**MLLT4 – Afadin, Homo sapiens**

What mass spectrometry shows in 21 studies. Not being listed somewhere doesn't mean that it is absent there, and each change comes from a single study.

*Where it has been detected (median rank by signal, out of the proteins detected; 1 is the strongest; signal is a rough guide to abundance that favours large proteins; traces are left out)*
LM2 cells — rank 450 of 7400 (1 study)
iPSC-derived astrocytes (Homo sapiens with JC polyomavirus) — rank 1200 of 7600 (1 study)
giant cell tumor of bone cells — rank 1200 of 7000 (1 study)
kidney tubular epithelial cells — rank 1400 of 9200 (1 study)
osteosarcoma cells — rank 1300 of 7100 (1 study)
bone marrow mesenchymal stem cells — rank 1400 of 7100 (1 study)
osteoblasts — rank 1500 of 7100 (1 study)
CHME3 cells — rank 1200 of 3800 (1 study)
heart — rank 1100 of 2800 (1 study)
OKF6/TERT1 cells — rank 2000 of 4100 (1 study)
SQ20B cells — rank 2000 of 3200 (1 study)
JSQ-3 cells — rank 2200 of 3300 (1 study)
T-ALL cells — rank 3700 of 7500 (1 study)

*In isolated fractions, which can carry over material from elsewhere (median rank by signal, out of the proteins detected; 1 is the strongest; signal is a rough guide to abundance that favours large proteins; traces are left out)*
Huh7 cells, cytoplasm — rank 170 of 5700 (1 study)
Huh7 cells, nucleus — rank 240 of 4200 (1 study)
K562 cells, NP-40-soluble fraction — rank 400 of 5400 (1 study)

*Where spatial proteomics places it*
plasma membrane — HEK293 cells

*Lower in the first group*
day 59 duct-like organoids vs day 13 pancreatic progenitors, in pancreatic cells differentiated in vitro from human embryonic stem cell line HUES8: 1.4-fold (n=3)

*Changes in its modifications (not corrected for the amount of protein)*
S1131 phosphorylation (A8MQ02): kinase-dead DYRK1A(K188R)-SFB vs wild-type DYRK1A-SFB overexpression, in human RPE-1 retinal pigment epithelial cells: 2.3-fold lower (n=4)
S1132 phosphorylation (A8MQ02): kinase-dead DYRK1A(K188R)-SFB vs wild-type DYRK1A-SFB overexpression, in human RPE-1 retinal pigment epithelial cells: 2.6-fold lower (n=4)
S1234 phosphorylation (A8MQ02): VEGFA (5 min) vs untreated, in human coronary artery endothelial cells in culture: 2.3-fold lower (n=4)
S1234 phosphorylation (A8MQ02): VEGFA (15 min) vs untreated, in human coronary artery endothelial cells in culture: 2.2-fold lower (n=4)
S1282 phosphorylation (J3KN01): vvDD-IL2 vaccinia virus infection vs mock, in human PANC-1 pancreatic carcinoma cells: 1.5-fold lower (n=4)
S1508 phosphorylation (J3KN01): vvDD-IL2 vaccinia virus infection vs mock, in human PANC-1 pancreatic carcinoma cells: 1.7-fold lower (n=4)
S1519 phosphorylation (J3KN01): vvDD-IL2 vaccinia virus infection vs mock, in human PANC-1 pancreatic carcinoma cells: 1.5-fold lower (n=4)
S1681 phosphorylation (A8MQ02): DYRK1A(WT)-SFB overexpression vs parental, in human RPE-1 retinal pigment epithelial cells: 1.6-fold lower (n=4)
S1681 phosphorylation (A8MQ02): kinase-dead DYRK1A(K188R)-SFB vs wild-type DYRK1A-SFB overexpression, in human RPE-1 retinal pigment epithelial cells: 1.6-fold higher (n=4)
S1703 phosphorylation (J3KN01): vvDD-IL2 vaccinia virus infection vs mock, in human PANC-1 pancreatic carcinoma cells: 1.3-fold higher (n=4)
S1713 phosphorylation (J3KN01): copanlisib plus subasumstat (24 h) vs vehicle control (24 h), in human pancreatic ductal adenocarcinoma cells: 1.8-fold lower (n=3)
S175 phosphorylation (A8MQ02): DYRK1A(WT)-SFB overexpression vs parental, in human RPE-1 retinal pigment epithelial cells: 2-fold lower (n=4)
S175 phosphorylation (A8MQ02): kinase-dead DYRK1A(K188R)-SFB vs wild-type DYRK1A-SFB overexpression, in human RPE-1 retinal pigment epithelial cells: 1.8-fold higher (n=4)
S1756 phosphorylation (A8MQ02): Salmonella infection (30 min) vs uninfected, in human HCT116 cells: 3-fold higher (n=3)
S1756 phosphorylation (A8MQ02): Salmonella infection (2 h) vs uninfected, in human HCT116 cells: 2.2-fold higher (n=3)
S1756 phosphorylation (A8MQ02): lapatinib (2 h) vs DMSO, in human OE19 oesophageal adenocarcinoma cells: 10-fold lower (n=3)
S1756 phosphorylation (A8MQ02): DYRK1A(WT)-SFB overexpression vs parental, in human RPE-1 retinal pigment epithelial cells: 1.4-fold lower (n=4)
S1756 phosphorylation (A8MQ02): kinase-dead DYRK1A(K188R)-SFB vs wild-type DYRK1A-SFB overexpression, in human RPE-1 retinal pigment epithelial cells: 1.7-fold higher (n=4)
S1756 phosphorylation (A8MQ02): DYRK1A knockdown (doxycycline 72 h) vs same cells without doxycycline, in human U251 glioblastoma cells carrying doxycycline-inducible shRNA: 1.6-fold lower (n=4)
S1806 phosphorylation (J3KN01): vvDD-IL2 vaccinia virus infection vs mock, in human PANC-1 pancreatic carcinoma cells: 1.6-fold higher (n=4)
S205 phosphorylation (A8MQ02): DYRK1A(WT)-SFB overexpression vs parental, in human RPE-1 retinal pigment epithelial cells: 1.3-fold higher (n=4)
S205 phosphorylation (A8MQ02): kinase-dead DYRK1A(K188R)-SFB vs wild-type DYRK1A-SFB overexpression, in human RPE-1 retinal pigment epithelial cells: 1.7-fold lower (n=4)
S216 phosphorylation (J3KN01): vvDD-IL2 vaccinia virus infection vs mock, in human PANC-1 pancreatic carcinoma cells: 1.8-fold higher (n=4)
S557 phosphorylation (J3KN01): vvDD-IL2 vaccinia virus infection vs mock, in human PANC-1 pancreatic carcinoma cells: 1.3-fold higher (n=4)
S564 phosphorylation (J3KN01): vvDD-IL2 vaccinia virus infection vs mock, in human PANC-1 pancreatic carcinoma cells: 1.4-fold higher (n=4)
S565 phosphorylation (J3KN01): vvDD-IL2 vaccinia virus infection vs mock, in human PANC-1 pancreatic carcinoma cells: 1.4-fold higher (n=4)
T1239 phosphorylation (J3KN01): vvDD-IL2 vaccinia virus infection vs mock, in human PANC-1 pancreatic carcinoma cells: 1.6-fold lower (n=4)
T1289 phosphorylation (A8MQ02): lapatinib (24 h) vs DMSO, in human OE19 oesophageal adenocarcinoma cells: 1.6-fold higher (n=3)
T1341 phosphorylation (J3KN01): vvDD-IL2 vaccinia virus infection vs mock, in human PANC-1 pancreatic carcinoma cells: 1.4-fold higher (n=4)
T173 phosphorylation (A8MQ02): DYRK1A(WT)-SFB overexpression vs parental, in human RPE-1 retinal pigment epithelial cells: 1.9-fold lower (n=4)
T173 phosphorylation (A8MQ02): kinase-dead DYRK1A(K188R)-SFB vs wild-type DYRK1A-SFB overexpression, in human RPE-1 retinal pigment epithelial cells: 1.8-fold higher (n=4)
T249 phosphorylation (J3KN01): vvDD-IL2 vaccinia virus infection vs mock, in human PANC-1 pancreatic carcinoma cells: 1.4-fold lower (n=4)
Y94 phosphorylation (J3KN01): pancreatic tumor vs non-tumor tissue, in human pancreatic tissue: 2.3-fold lower (n=15)